Higher-dose palmitate versus vehicle: matrix metabolites of isolated mouse skeletal muscle mitochondria

Skeletal muscle mitochondria isolated from female C57BL/6J mice were incubated for 20 minutes with 19 µM palmitate or with the ethanol vehicle. The matrix was then obtained by freeze–thaw of the mitochondrial pellet and profiled by GC-MS. Beta-oxidation of palmitate yields acetyl-CoA, which condenses with oxaloacetate to form citrate in the first step of the TCA cycle.

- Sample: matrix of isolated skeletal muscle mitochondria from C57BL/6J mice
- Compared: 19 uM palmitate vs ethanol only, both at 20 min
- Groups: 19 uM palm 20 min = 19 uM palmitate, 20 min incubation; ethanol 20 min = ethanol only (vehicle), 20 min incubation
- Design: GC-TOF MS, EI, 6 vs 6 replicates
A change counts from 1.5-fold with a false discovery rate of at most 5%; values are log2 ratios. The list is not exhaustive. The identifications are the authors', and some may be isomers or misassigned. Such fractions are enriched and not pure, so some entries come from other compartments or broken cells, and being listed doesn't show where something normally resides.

Of 51 compounds tested, 2 were higher and none lower in “19 uM palm 20 min” than in “ethanol 20 min”.

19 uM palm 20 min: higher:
{"Metabolite": "Citric acid", "Log2 fold change": "+4.8"}
{"Metabolite": "Malic acid", "Log2 fold change": "+2.8"}

Citrate rose strongly in the matrix, together with malate. This points to acetyl-CoA from palmitate oxidation feeding citrate synthase faster than citrate is consumed further along the cycle.